**FRS2 Phenylalanine--tRNA ligase alpha subunit, Saccharomyces cerevisiae**

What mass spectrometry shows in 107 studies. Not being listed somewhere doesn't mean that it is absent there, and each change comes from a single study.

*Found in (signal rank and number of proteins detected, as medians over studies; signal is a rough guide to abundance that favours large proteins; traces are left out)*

- cultured cells — rank 300 of 2800 (93 studies, middle half 220 to 430)
- colonies — rank 350 of 2500 (1 study)
- meiotic cells — rank 490 of 2600 (1 study)

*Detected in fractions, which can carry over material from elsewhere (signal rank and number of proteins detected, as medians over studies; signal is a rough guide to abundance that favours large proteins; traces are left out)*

- cultured cells, cytosol — rank 220 of 2600 (1 study)
- cultured cells, soluble fraction — rank 260 of 2200 (4 studies, 120 to 330)
- cultured cells, insoluble fraction — rank 350 of 3000 (2 studies, 320 to 380)
- cultured cells, chromatin — rank 500 of 4300 (2 studies, 360 to 630)
- cultured cells, vacuoles — rank 260 of 1200 (2 studies)
- cultured cells, 12,000 g pellet — rank 540 of 3600 (1 study)
- cultured cells, 24,000 g pellet — rank 530 of 3400 (1 study)
- cultured cells, 1,000 g pellet — rank 590 of 3900 (1 study)
- cultured cells, 3,000 g pellet — rank 620 of 3900 (1 study)
- cultured cells, 6,000 g pellet — rank 760 of 4000 (1 study)
- cultured cells, nucleus — rank 780 of 3400 (2 studies, 600 to 960)
- cultured cells, 78,000 g pellet — rank 760 of 2800 (1 study)

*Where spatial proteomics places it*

- cytosol — yeast cells

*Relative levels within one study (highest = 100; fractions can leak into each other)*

- fractions of cultured cells: whole 100, crude membranes 13, carbonate-washed membranes 6, ER membranes, Rtn1 immunoisolation 1
- fractions of cultured cells: cytosol 100, 3,000 g pellet 29, 1,000 g pellet 29, 12,000 g pellet 23, down to 78,000 g pellet 10

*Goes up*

- Saccharomyces cerevisiae cells | Hsf1 depletion with Msn2/Msn4 deletion vs wild type, at 37 °C for 60 min | 1.5× (n=3)
- clarified lysate of Saccharomyces cerevisiae BY4742 cells from log-phase culture | desiccated and rehydrated soluble fraction vs total lysate | 1.7× (n=3)

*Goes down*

- Saccharomyces cerevisiae chemostat cultures at dilution rate 0.2 per hour | nitrogen limitation (C/N 50) vs carbon limitation | 1.3× (n=2)

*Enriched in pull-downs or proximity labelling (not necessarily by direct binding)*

- FTP affinity purifications from Saccharomyces cerevisiae cells | wild-type uS5-FTP pull-down vs FTP alone | quantified only in uS5 wild type (n=4)
- GFP-trap pull-downs from Saccharomyces cerevisiae W303 cells | Mcm4-GFP pull-down vs untagged control, both untreated | 5.9× (n=4)

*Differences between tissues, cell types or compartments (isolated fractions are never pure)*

- high-speed sedimentation fractions of cross-linked lysate of Saccharomyces cerevisiae cells expressing Myc-tagged Tpk3 | pellet vs supernatant fraction, unstressed | 26× lower (n=3)
- Saccharomyces cerevisiae cells expressing Elo3 bait grown in SCD complete medium | Elo3-isolated ER membranes vs whole cell lysate | 7.3× lower (n=3)
- Saccharomyces cerevisiae cells expressing Rtn1 bait grown in SCD complete medium | Rtn1-isolated ER membranes vs whole cell lysate | 7× lower (n=3)

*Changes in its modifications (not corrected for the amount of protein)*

- S153 phosphorylation (P15625): Saccharomyces cerevisiae wild-type cells grown in synthetic dextrose complete medium | nitrogen starvation vs exponential growth, wild type | 1.7× higher (n=6)
- S311 phosphorylation (P15625): Saccharomyces cerevisiae cells grown in synthetic dextrose complete medium | rapamycin for 1 h vs untreated, in npr1 deletion cells | 1.9× lower (n=3)
- S311 phosphorylation (P15625): Saccharomyces cerevisiae wild-type cells grown in synthetic dextrose complete medium | nitrogen starvation vs exponential growth, wild type | 2.2× lower (n=6)